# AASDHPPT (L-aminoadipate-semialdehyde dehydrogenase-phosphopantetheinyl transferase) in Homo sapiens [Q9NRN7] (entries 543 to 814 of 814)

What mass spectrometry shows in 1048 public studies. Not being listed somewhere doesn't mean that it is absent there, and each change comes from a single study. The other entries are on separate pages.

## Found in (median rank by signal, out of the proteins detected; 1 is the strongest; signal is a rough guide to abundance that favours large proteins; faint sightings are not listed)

giant cell tumor of bone cells [rank 3200 of 7000 (1 study)]
Huh7 cells (Homo sapiens with MERS coronavirus) [rank 3100 of 6900 (1 study)]
Caki-2 cells [rank 2200 of 3300 (1 study)]
subcutaneous adipose tissue [rank 2600 of 4800 (2 studies, 1500 to 3800)]
bone marrow mesenchymal stromal cells [rank 2900 of 5800 (1 study)]
bone marrow mesenchymal stem cells [rank 2800 of 5500 (2 studies, 2200 to 3500)]
bone marrow mesenchymal progenitor cells [rank 2200 of 3500 (1 study)]
thymus [rank 2100 of 3100 (1 study)]
COR-L24 cells [rank 3500 of 8500 (1 study)]
hepatic progenitor cells [rank 2200 of 3400 (1 study)]
monocyte-derived macrophages [rank 2900 of 5800 (2 studies, 2600 to 3200)]
right atrium [rank 2800 of 5200 (2 studies, 2700 to 2900)]
OVCAR-3 cells [rank 3600 of 8700 (2 studies, 2600 to 4500)]
CaOV3 cells [rank 2700 of 5000 (1 study)]
skin-derived mast cells [rank 2500 of 4100 (1 study)]
interventricular septum [rank 2900 of 5400 (1 study)]
AsPC-1 cells [rank 2800 of 5300 (2 studies, 1800 to 3900)]
differentiated neurons [rank 2200 of 3200 (1 study)]
CuFi-5 cells [rank 2400 of 3700 (1 study)]
RC-K8 cells [rank 3400 of 7800 (1 study)]
liver sinusoidal endothelial cells [rank 3200 of 6800 (1 study)]
colorectal cancer organoids [rank 3100 of 6300 (2 studies, 2900 to 3300)]
left atrium [rank 2800 of 5300 (1 study)]
pancreatic tumor [rank 3600 of 8200 (2 studies, 3200 to 4000)]
KM12 cells [rank 3200 of 6700 (1 study)]
cardiac microtissue [rank 2300 of 3300 (1 study)]
neuroepithelial stem cells [rank 2200 of 3200 (1 study)]
blood [rank 2300 of 3400 (1 study)]
kidney organoids [rank 2500 of 3800 (2 studies, 2200 to 2700)]
nasal epithelium ALI culture [rank 2600 of 4300 (1 study)]
kidney cortex [rank 3100 of 6200 (1 study)]
anterior lens capsule [rank 2900 of 5500 (1 study)]
iPSC-derived astrocytes [rank 3300 of 6800 (4 studies, 1200 to 4500)]
dermal fibroblasts [rank 3000 of 5700 (5 studies, 2300 to 3400)]
CD8+ CAR-T cells [rank 3200 of 6400 (1 study)]
occipital cortex [rank 2500 of 3800 (1 study)]
nasal epithelium ALI culture (Homo sapiens with Severe acute respiratory syndrome coronavirus 2) [rank 2600 of 4300 (1 study)]
SU.86.86 cells [rank 3600 of 7900 (1 study)]
skin [rank 2800 of 5000 (2 studies, 2400 to 3300)]
H4 cells [rank 2900 of 5100 (1 study)]
PEO1 cells [rank 3200 of 6300 (1 study)]
granulosa cells [rank 3100 of 5700 (1 study)]
OV231 cells [rank 3500 of 7200 (1 study)]
cardiac fibroblasts [rank 2600 of 3900 (1 study)]
aortic smooth muscle cells [rank 3000 of 5300 (1 study)]
Calu-3 cells [rank 3600 of 7400 (2 studies, 3300 to 3800)]
lung tumor [rank 3200 of 5900 (2 studies, 2900 to 3400)]
HFF-1 cells (Homo sapiens with Human betaherpesvirus 5) [rank 3000 of 5100 (1 study)]
Burkitt lymphoma tumor [rank 2900 of 4900 (1 study)]
fibroblasts (Homo sapiens with Human betaherpesvirus 5) [rank 3500 of 6900 (1 study)]
synovial fibroblasts [rank 3200 of 6000 (1 study)]
fibroblasts (Homo sapiens with human cytomegalovirus) [rank 3400 of 6600 (1 study)]
peripheral blood leukemia cells [rank 3200 of 5600 (3 studies, 3200 to 3300)]
temporal lobe [rank 2600 of 3800 (1 study)]
lung adenocarcinoma cells [rank 3600 of 7100 (2 studies, 3500 to 3700)]
CD34+ bone marrow cells [rank 2800 of 4100 (1 study)]
D283 Med cells [rank 4200 of 9600 (1 study)]
exocrine pancreas parenchyma [rank 3300 of 5900 (1 study)]
liver [rank 3200 of 5300 (9 studies, middle half 2200 to 3600)]
astrocytes (Homo sapiens with Severe acute respiratory syndrome coronavirus 2) [rank 3300 of 5600 (1 study)]
kidney tubulointerstitium [rank 3600 of 6800 (1 study)]
hepatocytes [rank 3000 of 4500 (1 study)]
peripheral blood AML blasts [rank 3300 of 5500 (1 study)]
astrocytes (Homo sapiens with Human immunodeficiency virus 1 with Severe acute respiratory syndrome coronavirus 2) [rank 3300 of 5600 (1 study)]
143B cells [rank 3000 of 4500 (1 study)]
ARPE-19 cells [rank 3600 of 6600 (2 studies, 2700 to 4500)]
2-cell embryo [rank 3500 of 6100 (1 study)]
SNU-423 cells [rank 3600 of 6600 (1 study)]
MCF7 and T47D cells [rank 3900 of 7400 (1 study)]
endothelial cells [rank 3000 of 4300 (1 study)]
breast [rank 3700 of 6600 (2 studies, 3100 to 4200)]
thoracic aorta [rank 3700 of 6800 (1 study)]
intestinal epithelial cell monolayers [rank 3400 of 5500 (1 study)]
astrocytes [rank 3400 of 5600 (1 study)]
Hep3B2.1-7 cells [rank 3700 of 6600 (1 study)]
Huh7 cells (Homo sapiens with SARS coronavirus) [rank 3700 of 6500 (1 study)]
enteroids [rank 3700 of 6300 (1 study)]
tumor [rank 3700 of 6200 (1 study)]
liver spheroids [rank 3700 of 5900 (1 study)]
colon goblet cells [rank 3900 of 6800 (1 study)]
induced hepatocytes [rank 3700 of 5900 (1 study)]
liver metastasis [rank 4000 of 7000 (1 study)]
KYSE-270 cells [rank 4600 of 8300 (1 study)]
MFM223 and MDA-MB-231 cells [rank 4400 of 6900 (1 study)]
germinal vesicle oocytes [rank 4100 of 6000 (1 study)]
synovial membrane [rank 4500 of 7000 (1 study)]
osteoblasts [rank 4600 of 7100 (1 study)]
transplanted colon organoids [rank 4500 of 6700 (1 study)]
mammary xenograft tumor (Homo sapiens with Mus musculus) [rank 5100 of 8100 (1 study)]
valve interstitial cells [rank 5100 of 7600 (1 study)]

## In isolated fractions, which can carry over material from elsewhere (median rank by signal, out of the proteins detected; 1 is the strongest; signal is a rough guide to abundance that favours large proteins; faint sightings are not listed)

apoptotic bodies, extracellular vesicles [rank 230 of 2200 (1 study)]
PC-3 cells, extracellular vesicles [rank 200 of 1000 (1 study)]
HEK293F cells, cytoplasm [rank 500 of 5700 (1 study)]
C-33 A cells, cytoplasm [rank 370 of 2300 (1 study)]
HEK293F cells, cytosol [rank 530 of 2900 (1 study)]
HD-MB03 cells, nucleus [rank 470 of 2200 (1 study)]
iPSC-derived motor neurons, synaptosomes [rank 600 of 3300 (1 study)]
HEK293F cells, nucleus [rank 830 of 5100 (1 study)]
HEK293 cells, cytosol [rank 680 of 3500 (1 study)]
fetal cortex cerebroids, soluble ECM fraction [rank 660 of 2800 (1 study)]
angular gyrus, Sarkosyl-soluble fraction [rank 820 of 4000 (1 study)]
KG-1a cells, SMA-resistant membranes [rank 680 of 2700 (1 study)]
MOLM-13 cells, mitochondria [rank 610 of 2100 (1 study)]
AMO-1 cells, cell surface [rank 650 of 2200 (1 study)]
fibroblasts, cytosol [rank 1100 of 6100 (1 study)]
fetal cortex cerebroids, cellular CHAPS-soluble fraction [rank 750 of 2700 (1 study)]
fibroblasts, cytosol (Homo sapiens with Murine respirovirus) [rank 1100 of 5900 (1 study)]
NCI-H358 cells in decellularized lung scaffold, extracellular matrix extract (Homo sapiens with Rattus norvegicus) [rank 820 of 3000 (1 study)]
angular gyrus, sarkosyl-insoluble fraction [rank 1400 of 7500 (1 study)]
HEK293 cells, soluble fraction [rank 1100 of 4300 (1 study)]
HEK293T cells, REEP5-positive ER membrane vesicles [rank 1000 of 3700 (1 study)]
neuroblastoma xenograft, plasma membrane [rank 1200 of 4500 (1 study)]
BLaER1 cells, chromatin [rank 1300 of 4800 (1 study)]
HEK293T cells, microsomes [rank 1600 of 6400 (1 study)]
SW480 cells, culture medium [rank 1500 of 5100 (1 study)]
LS1034 cells, culture medium [rank 1700 of 5700 (1 study)]
IMR-90 cells, soluble fraction [rank 2000 of 7100 (1 study)]

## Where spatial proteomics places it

cytosol [U2OS cells, Flp-In 293 cells, HEK293 cells, SGBS adipocytes, SGBS preadipocytes, iNeurons, iPSC-CMs, CFBE41o- cells, A549 cells]

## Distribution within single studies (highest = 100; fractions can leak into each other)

CAL-51 cells 100, BT-20 cells 79, HCC38 cells 76, T47D cells 71, down to MCF7 cells 40
cortical neurons 100, neural progenitor cells 36, induced pluripotent stem cells 26
RKO cells 100, HT-29 cells 68, induced pluripotent stem cells 53
KG-1a cells 100, RS4;11 cells 84, ME-1 cells 83, HEL92.1.7 cells 78, down to ML-2 cells 33
SK-MEL-3 cells 100, A375 cells 92, SK-MEL-1 cells 80, SH-4 cells 76, down to RPMI-7951 cells 42
TT cells 100, COR-L24 cells 74, SU.86.86 cells 66, KYSE-270 cells 35
embryonic stem cells 100, foreskin fibroblasts 59, 2102Ep cells 43
HEK293T cells 100, Jurkat cells 87, CAL-33 cells 58, SK-N-AS cells 40
HEK293T cells 100, U2OS cells 47, RPE1 cells 47, HCT116 cells 35
SNU-182 cells 100, HLE cells 83, HLF cells 76, HuH-1 cells 40, down to SNU-387 cells 20
BLM cells 100, K562 cells 100, NCI-H1975 cells 93, Jurkat cells 82, down to MCF7 cells 26
SW1990 cells 100, MIA PaCa-2 cells 76, PANC-1 cells 73, Panc 10.05 cells 51, down to AsPC-1 cells 21
SNU-182 cells 100, HLE cells 83, HLF cells 75, HuH-1 cells 40, down to SNU-387 cells 20
NCI-H1437 cells culture medium 100, NCI-H23 cells culture medium 95, NCI-H1975 cells culture medium 45
JHOC-5 cells 100, IGROV1 cells 91, A2780 cells 89, SK-OV-3 cells 77, down to CaOV3 cells 24
fractions of neural stem cells: cytosol 100, whole 89, nucleus 30
fractions of HEK293T cells: whole 100, SEC61b-positive ER membrane vesicles 60, microsomes 51

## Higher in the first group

PeS-9 (4 µM, 48 h) vs DMSO vehicle [human 22Rv1 prostate cancer cells]: 1.5-fold (n=3)
gemcitabine (20 nM, 24 h) vs untreated [human A375 melanoma cells]: 1.6-fold (n=3)
CR-1-31-B (10 nM, 36 h) vs DMSO [BRAF-inhibitor-resistant human A375R melanoma cells selected with PLX4032]: 1.6-fold (n=4)
NS1 G184R vs NS1 G184 virus (dsRNA-binding mutant, F103/M106 background) [human A549 cells]: 1.5-fold (n=6)
EBV infection (4 days) vs uninfected [primary B cells isolated from human peripheral blood and cultured]: 1.4-fold (n=3)
SARS-CoV-2 infection (24 h) vs mock [human Calu-3 cells]: 1.4-fold (n=3)
development group (neonates and infants) vs children and adults [brain microvessels isolated from post-mortem human cortex]: 2.7-fold (n=10)
day 25 vs day 0 of differentiation [human cerebral organoids derived from stem cells]: 1.4-fold (n=4)
day 43 vs day 0 of differentiation [human cerebral organoids derived from stem cells]: 1.8-fold (n=4)
day 70 vs day 0 of differentiation [human cerebral organoids derived from stem cells]: 2.2-fold (n=4)
day 120 vs day 0 of differentiation [human cerebral organoids derived from stem cells]: 2.2-fold (n=4)
48 h after BCR stimulation vs before stimulation [primary chronic lymphocytic leukemia B cells from peripheral blood of patients, cultured ex vivo]: 1.5-fold (n=6)
96 h after BCR stimulation vs before stimulation [primary chronic lymphocytic leukemia B cells from peripheral blood of patients, cultured ex vivo]: 1.6-fold (n=6)
neurons vs neural progenitor cells [cortical neurons differentiated from human induced pluripotent stem cells vs neural progenitor cells differentiated from human induced pluripotent stem cells]: 2.7-fold (n=6)
cortical organoids (IDMA medium) vs undifferentiated iPSCs [10-week cortical organoids differentiated from human induced pluripotent stem cells vs human induced pluripotent stem cells (UCLiOO017-A-1 line)]: 2.9-fold (n=3)
cortical organoids (BrainPhys medium) vs undifferentiated iPSCs [10-week cortical organoids differentiated from human induced pluripotent stem cells vs human induced pluripotent stem cells (UCLiOO017-A-1 line)]: 1.8-fold (n=3)
heat shock vs control [crude chromatin fraction of human HEK293 cells]: 3.9-fold (n=3)
heat shock followed by recovery vs control [crude chromatin fraction of human HEK293 cells]: 3.3-fold (n=3)
cysteine-free medium vs complete medium (24 h) [human HEK293T cells]: 1.5-fold (n=4)
MG132 vs DMSO in cysteine-free medium [human HEK293T cells]: 2-fold (n=4)
25 µM mitragynine (24 h) vs DMSO vehicle [human HT-29 colorectal adenocarcinoma cells]: 1.7-fold (n=5)
50 µM mitragynine (24 h) vs DMSO vehicle [human HT-29 colorectal adenocarcinoma cells]: 1.6-fold (n=5)
day 1 vs day 0 of neuronal differentiation [H9 human embryonic stem cells differentiating into induced neurons by NGN2 induction]: 1.3-fold (n=2)
day 2 vs day 0 of neuronal differentiation [H9 human embryonic stem cells differentiating into induced neurons by NGN2 induction]: 1.5-fold (n=2)
day 4 vs day 0 of neuronal differentiation [H9 human embryonic stem cells differentiating into induced neurons by NGN2 induction]: 1.7-fold (n=2)
day 6 vs day 0 of neuronal differentiation [H9 human embryonic stem cells differentiating into induced neurons by NGN2 induction]: 1.8-fold (n=2); this study has 3 more such comparisons
9 days of differentiation vs undifferentiated iPSCs [human iPSC-derived NGN2-induced glial-free excitatory neurons (igNeurons) differentiated from iPSCs]: 4.3-fold (n=3)
day 40 neurons vs undifferentiated iPSCs [human iPSC-derived NGN2-induced glial-free excitatory neurons (igNeurons) differentiated from iPSCs]: 5.6-fold (n=3)
day 7 of neuronal induction vs undifferentiated iPSCs [human iPSC-derived cells carrying doxycycline-inducible NGN2, cultured feeder-free]: 2.7-fold (n=3)
day 14 of neuronal induction vs undifferentiated iPSCs [human iPSC-derived cells carrying doxycycline-inducible NGN2, cultured feeder-free]: 2.6-fold (n=3)
iPSC 201B7 vs parental dermal fibroblasts [human induced pluripotent stem cells 201B7 vs human dermal fibroblasts HDF1388 in culture]: 1.6-fold (n=3)
day 3 of neuronal differentiation vs undifferentiated iPSCs [human KOLF2.1J iPSCs differentiated into neurons in culture]: 1.6-fold (n=5)
day 7 of neuronal differentiation vs undifferentiated iPSCs [human KOLF2.1J iPSCs differentiated into neurons in culture]: 1.8-fold (n=5)
day 10 of neuronal differentiation vs undifferentiated iPSCs [human KOLF2.1J iPSCs differentiated into neurons in culture]: 3.1-fold (n=5)
day 14 of neuronal differentiation vs undifferentiated iPSCs [human KOLF2.1J iPSCs differentiated into neurons in culture]: 3.9-fold (n=5); this study has 2 more such comparisons
day 1 vs day 0 of doxycycline-induced NGN3 differentiation [human NGN3-inducible iPSC-derived neurons (NGN3m line) differentiated in culture]: 1.6-fold (n=3)
day 3 vs day 0 of doxycycline-induced NGN3 differentiation [human NGN3-inducible iPSC-derived neurons (NGN3m line) differentiated in culture]: 2.2-fold (n=3)
day 5 vs day 0 of doxycycline-induced NGN3 differentiation [human NGN3-inducible iPSC-derived neurons (NGN3m line) differentiated in culture]: 1.5-fold (n=3)
chronic BRAF-inhibitor resistant vs parental, both DMSO-treated [human K029A melanoma cells]: 2.7-fold (n=3)
MYLIP knockdown vs non-targeting control [lysosomes isolated by Lyso-IP from human K562 CRISPRi cells (total lysosomal extract)]: 1.6-fold (n=3)
ATP6V1E1 knockdown vs non-targeting control [lysosomes isolated by Lyso-IP from human K562 CRISPRi cells (total lysosomal extract)]: 1.5-fold (n=3)
LNCaP prostate cancer cells vs benign RWPE-1 cells, both in MEM [human LNCaP prostate cancer cells vs human RWPE-1 benign prostate epithelial cells]: 1.7-fold (n=3)
formalin-fixed paraffin-embedded vs fresh frozen preservation [WHO grade I meningioma tumour tissue from patients]: 2.5-fold (n=8)
PC3 prostate cancer cells vs benign RWPE-1 cells, both in MEM [human PC3 prostate cancer cells vs human RWPE-1 benign prostate epithelial cells]: 1.5-fold (n=3)
STAU1 knockdown vs control [human RD embryonal rhabdomyosarcoma cells]: 1.7-fold (n=3)
4 days vs 0 min of differentiation [human pluripotent stem cells differentiating into cerebral organoids]: 1.4-fold (n=4)
8 days vs 0 min of differentiation [human pluripotent stem cells differentiating into cerebral organoids]: 1.5-fold (n=4)
chronic vs acute stimulation at day 6 [in vitro stimulated primary human T cells]: 1.5-fold (n=3)
H2O2 (5 min) vs untreated [chromatin fraction of human U2OS cells]: 1.7-fold (n=4)

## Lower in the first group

6 Gy irradiation (48 h) vs untreated, in PBRM1 knockout cells [human 1BR3-hTERT immortalized fibroblasts]: 1.4-fold (n=2)
osteogenic induction for 14 days vs growth medium (day 0), mock control cells [human ASC/TERT1 adipose-derived mesenchymal stem cells carrying an empty vector]: 2-fold (n=3)
FBL knockdown vs scrambled control, 48 h [cultured human cells]: 1.4-fold (n=3)
FBL knockdown vs scrambled control, 96 h [cultured human cells]: 1.6-fold (n=3)
orthochromatic stage vs polychromatophilic stage [FACS-sorted erythroid cells from in vitro differentiation of human CD34+ hematopoietic stem and progenitor cells]: 1.6-fold (n=4)
doxycycline-induced EWSR1-ERG knockdown vs untreated [human EW-3 Ewing sarcoma cells with doxycycline-inducible EWSR1-ERG shRNA]: 1.8-fold (n=3)
AAV5 triple transfection (72 h) vs mock transfection [human FreeStyle 293-F (HEK293) suspension cells]: 1.7-fold (n=3)
MRPS27 knockout vs wild type [human HEK293 cells]: 2.2-fold (n=4)
cPDS vs untreated [human HEK293T cells]: 1.5-fold (n=5)
PHD2 and GSTP1 double knockout vs control [human HT29 colorectal cancer cells]: 1.7-fold (n=3)
ionizing radiation-induced senescence vs proliferating cells [human hTERT RPE-1 retinal pigment epithelial cells]: 1.6-fold (n=4)
induced hepatocytes vs iPSCs, both control [induced hepatocytes differentiated from human iPSCs in culture vs human induced pluripotent stem cells]: 2.1-fold (n=5)
day 7 of differentiation vs day 0 iPSCs [human Ff-I01 iPSCs differentiated into hepatocyte-like cells in 2D culture]: 1.6-fold (n=3)
day 9 of differentiation vs day 0 iPSCs [human Ff-I01 iPSCs differentiated into hepatocyte-like cells in 2D culture]: 1.8-fold (n=3)
day 11 of differentiation vs day 0 iPSCs [human Ff-I01 iPSCs differentiated into hepatocyte-like cells in 2D culture]: 2.7-fold (n=3)
day 13 of differentiation vs day 0 iPSCs [human Ff-I01 iPSCs differentiated into hepatocyte-like cells in 2D culture]: 2.9-fold (n=3)
day 17 of differentiation vs day 0 iPSCs [human Ff-I01 iPSCs differentiated into hepatocyte-like cells in 2D culture]: 6.2-fold (n=2)
apical-out suspension culture vs Matrigel culture, both in differentiation medium for 6 days [human jejunal enteroids derived from adult stem cells]: 5-fold (n=4)
pitavastatin (24 h) vs DMSO, in BRAF-inhibitor resistant cells [human K029A melanoma cells]: 1.3-fold (n=3)
compound T (48 h) vs DMSO [human LNCaP cells]: 1.5-fold (n=3)
TGF-β1 (10 days) vs untreated [human MCF10A cells]: 1.4-fold (n=2)
3T3-L1A-derived extracellular vesicles (2 µg/ml, 48 h) vs untreated [human MCF-7 breast cancer cells]: 2.5-fold (n=9)
palbociclib (7 days) vs DMSO, in serum-containing medium [human MDA-MB-231 breast cancer cells]: 1.7-fold (n=2)
palbociclib (7 days) vs DMSO, serum-free medium for the last 24 h [human MDA-MB-231 breast cancer cells]: 1.3-fold (n=3)
radioresistant vs parental (radiosensitive) [human MDA-MB-231 triple-negative breast cancer cells]: 1.5-fold (n=3)
doxycycline-induced CTTN knockdown vs uninduced [Mel-167 circulating melanoma tumor cell line with doxycycline-inducible CTTN shRNA]: 1.6-fold (n=3)
day 59 duct-like organoids vs day 13 pancreatic progenitors [pancreatic cells differentiated in vitro from human embryonic stem cell line HUES8]: 1.5-fold (n=3)
500 nM brequinar (7 days) vs DMSO [human PaTu-8902 pancreatic cancer cells]: 1.5-fold (n=3)
compound T (48 h) vs DMSO [human PC3 cells]: 1.6-fold (n=3)
day 18 vs day 0 of neuronal induction, 3D culture [human ReNcell neural stem cells differentiated into neurons]: 1.6-fold (n=2)
CTCF degradation by IAA (48 h) vs untreated [human SEM B-cell acute lymphoblastic leukemia cells carrying an auxin-inducible degron on CTCF]: 1.3-fold (n=3)
retinoic acid (7 days) vs vehicle [human SH-SY5Y neuroblastoma cells]: 1.6-fold (n=3)
retinoic acid in 10% FBS for 6 days vs undifferentiated [human SH-SY5Y neuroblastoma cells]: 2-fold (n=3)
retinoic acid then retinoic acid plus TPA in 10% FBS for 6 days vs undifferentiated [human SH-SY5Y neuroblastoma cells]: 2.2-fold (n=3)
retinoic acid in 3% FBS for 6 days vs undifferentiated [human SH-SY5Y neuroblastoma cells]: 1.7-fold (n=3)
retinoic acid then retinoic acid plus TPA in 3% FBS for 6 days vs undifferentiated [human SH-SY5Y neuroblastoma cells]: 1.7-fold (n=3)
PMA-differentiated M0 macrophages vs undifferentiated THP-1 monocytes [PMA-differentiated human THP-1 macrophages vs human THP-1 cells]: 1.6-fold (n=3)
prostratin vs untreated [human U1 promonocytic cells latently infected with HIV-1]: 1.4-fold (n=3)
prostratin vs untreated [human U937 promonocytic cells]: 1.4-fold (n=3)

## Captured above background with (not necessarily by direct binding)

6psHA pull-down vs biotin alone [pull-downs with NeutrAvidin beads from lysates of human bone marrow stromal cells]: quantified only in 6psHA (n=5)
wild-type (0 h) CK1α pull-down vs CK1α knockout [anti-CK1α immunoprecipitates from human cultured cells]: 2-fold (n=4)
wild-type (2 h) CK1α pull-down vs CK1α knockout [anti-CK1α immunoprecipitates from human cultured cells]: 2.1-fold (n=4)
BirA*-ARGLU1 pull-down vs BirA* alone, both vehicle-treated [BioID streptavidin pull-downs of BirA*-ARGLU1 from human Flp-In T-REx 293 cells vs streptavidin pull-downs of BirA* control from human Flp-In T-REx 293 cells]: 150-fold (n=2)
RNPS1 C-terminal deletion-TurboID vs NLS-TurboID control [streptavidin pull-downs of biotinylated proteins from human HEK293 Flp-In T-REx cells expressing FLAG-TurboID constructs]: quantified only in RNPS1 DelC (n=4)
RNPS1 RRM-TurboID vs NLS-TurboID control [streptavidin pull-downs of biotinylated proteins from human HEK293 Flp-In T-REx cells expressing FLAG-TurboID constructs]: quantified only in RNPS1 RRM (n=4)
wild-type GATAD1 pull-down vs non-induced control [anti-FLAG pull-downs from human Flp-In T-REx HEK-293 cells expressing BirA-FLAG-GATAD1]: 7.1-fold (n=3)
GATAD1 S102P pull-down vs non-induced control [anti-FLAG pull-downs from human Flp-In T-REx HEK-293 cells expressing BirA-FLAG-GATAD1]: 5.1-fold (n=3)
GATAD1 S102D pull-down vs non-induced control [anti-FLAG pull-downs from human Flp-In T-REx HEK-293 cells expressing BirA-FLAG-GATAD1]: 5.6-fold (n=3)
GATAD1 S102A pull-down vs non-induced control [anti-FLAG pull-downs from human Flp-In T-REx HEK-293 cells expressing BirA-FLAG-GATAD1]: 6-fold (n=3)
HA-miniTurboID-DPP9 S730A pull-down vs cells without bait, both with thapsigargin [streptavidin pull-downs of biotinylated proteins from human HEK293 DPP9 knockout Flp-In T-REx cells]: 6.3-fold (n=2)
hydroxylamine-treated (S-palmitoylated protein enrichment) vs no hydroxylamine control [acyl-biotin exchange streptavidin pull-downs from human HEK293 cells]: quantified only in hydroxylamine (n=4)
FLAG-SCRIB pull-down vs control pull-down [anti-FLAG pull-downs from human HEK293T cells]: 9.3-fold (n=9)
Af1521 beads vs empty beads, with wild-type PARP14 expressed [Af1521 macrodomain pull-downs from human HEK293T cells expressing YFP-PARP14 vs empty control-bead pull-downs from human HEK293T cells expressing YFP-PARP14]: 2.4-fold (n=5, technical repeats)
Af1521 beads vs empty beads, with macrodomain 1 mutant PARP14 expressed [Af1521 macrodomain pull-downs from human HEK293T cells expressing YFP-PARP14 vs empty control-bead pull-downs from human HEK293T cells expressing YFP-PARP14]: 2.6-fold (n=5, technical repeats)
endocytosed biotinylated capture vs control capture, hypoxia [streptavidin pull-downs from patient-derived glioblastoma culture U3047MG]: 14-fold (n=3)
HA-FLAG-CCNF pull-down vs HA-FLAG-TBC1D7 pull-down [anti-HA pull-downs from human SH-SY5Y cells stably expressing HA-FLAG-tagged proteins]: 8.6-fold (n=3)
TurboID-TAp53β pull-down vs TurboID alone [streptavidin pull-downs from human U2OS Flp-In T-REx cells expressing TurboID fusions, induced with tetracycline for 24 h]: 4.2-fold (n=3)
TurboID-Δ40p53α pull-down vs TurboID alone [streptavidin pull-downs from human U2OS Flp-In T-REx cells expressing TurboID fusions, induced with tetracycline for 24 h]: 4-fold (n=3)

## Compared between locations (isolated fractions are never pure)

density fraction 7 (mitochondria-enriched EVs) vs fraction 4 (endo-lysosomal-enriched EVs) [extracellular vesicles isolated by density gradient from postmortem brain tissue of individuals with Alzheimer's disease]: 1.7-fold lower (n=8)
immune-enriched vs tumor-enriched cellular neighborhood [archival FFPE triple-negative breast cancer tissue, laser-microdissected cellular neighborhoods]: 1.8-fold lower (n=4)
nucleus vs cytosol, resting cells [Homo sapiens CD4+ T cells]: 5.1-fold lower (n=3)
membrane/organelle fraction vs cytosol, resting cells [Homo sapiens CD4+ T cells]: 3.4-fold lower (n=3)
isolated cerebral vessels vs bulk cortical tissue [cortical brain tissue of healthy adult humans]: 7-fold lower (n=4)
nucleus vs cytoplasm in mock-infected cells [Homo sapiens cultured cells]: 28-fold lower (n=4)
embryonic stem cells vs foreskin fibroblasts [Homo sapiens]: 1.7-fold higher (n=3)
HCT116 vs HCT15 cells, both with BSA vehicle [Homo sapiens]: 1.6-fold lower (n=6)
microsomes vs cell lysate [human HEK293T cells expressing cleavable epitope-tagged REEP5]: 1.4-fold lower (n=3)
microsomes vs cell lysate [human HEK293T cells expressing cleavable epitope-tagged SEC61b]: 2-fold lower (n=3)
HepG2 cells vs PH5CH hepatocytes [Homo sapiens]: 1.6-fold higher (n=3)
HLE cells vs PH5CH hepatocytes [Homo sapiens]: 3.6-fold higher (n=3)
Huh-7 Lunet hepatoma cells vs HEK293 cells [Homo sapiens]: quantified only in HEK293 (n=4)
hiPS cells vs HEK293 cells, both carrying inducible KRAB-dCas9 [Homo sapiens]: 3.6-fold lower (n=3)
KURAMOCHI vs NIHOVCAR3 cells [Homo sapiens]: 1.7-fold higher (n=6)
KURAMOCHI vs CAOV3 cells [Homo sapiens]: 3-fold higher (n=6)
nucleus vs whole cell input [human neural stem cells]: 2.6-fold lower (n=4)
nucleus vs cytosol [human neural stem cells]: 3.2-fold lower (n=4)
hSYN1::dTomato+ neurons vs SOX2::EGFP+ progenitors at day 60 [Homo sapiens]: 1.5-fold higher (n=3)
hSYN1::dTomato+ neurons vs SOX2::EGFP+ progenitors at day 90 [Homo sapiens]: 1.4-fold higher (n=3)
PC3 vs 22RV1 cells, both vehicle controls in full medium [Homo sapiens]: 2.5-fold higher (n=2)
RKO cells vs iPSCs [Homo sapiens]: 1.9-fold higher (n=3)
type II vs type I fibers, before training [Homo sapiens skeletal muscle]: 1.6-fold lower (n=12)
small extracellular vesicles vs cell lysate [human SW620 colorectal cancer cells]: 3-fold lower (n=3)
large extracellular vesicles vs cell lysate [human SW620 colorectal cancer cells]: 2.3-fold lower (n=3)
small membrane-bound remnants vs cell lysate [human SW620 colorectal cancer cells]: 2.7-fold lower (n=3)

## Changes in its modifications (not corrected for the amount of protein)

K180 acetylation (Q9NRN7): HDAC3 knockout with catalytically inactive HDAC3 vs wild type [human HAP1 cells]: 1.4-fold lower (n=3)
S140 phosphorylation (Q9NRN7): 30 min anti-IgM stimulation vs unstimulated, both with DMSO solvent [human BL-2 Burkitt lymphoma cells]: 2.3-fold higher (n=2)
S258 phosphorylation (Q9NRN7): carboplatin vs untreated, control siRNA [human 59M ovarian cancer cells]: 2.3-fold higher (n=4)
S258 phosphorylation (Q9NRN7): vvDD-IL2 vaccinia virus infection vs mock [human PANC-1 pancreatic carcinoma cells]: 3.1-fold higher (n=4)